## Putative FeS cluster assembly protein sufD (sufD) in Nitrososphaera viennensis [A0A060HQN8]

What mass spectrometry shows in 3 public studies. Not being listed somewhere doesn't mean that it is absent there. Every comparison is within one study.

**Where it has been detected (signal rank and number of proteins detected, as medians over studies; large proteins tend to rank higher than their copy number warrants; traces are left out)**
cultured cells: #180 of 1100 (2 studies, 110 to 260)

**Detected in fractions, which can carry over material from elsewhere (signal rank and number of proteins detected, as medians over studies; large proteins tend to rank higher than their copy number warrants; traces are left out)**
cultured cells, membranes: #150 of 530 (1 study)

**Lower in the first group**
Nitrososphaera viennensis strain EN76 cultures | 0.1 mM vs 2 mM inorganic carbon, with catalase | 1.7x (n=9)
Nitrososphaera viennensis strain EN76 cultures | 0 mM vs 0.25 mM inorganic carbon, with pyruvate | 1.8x (n=5)
Nitrososphaera viennensis strain EN76 cultures | 0.1 mM vs 0.25 mM inorganic carbon, with pyruvate | 1.6x (n=5)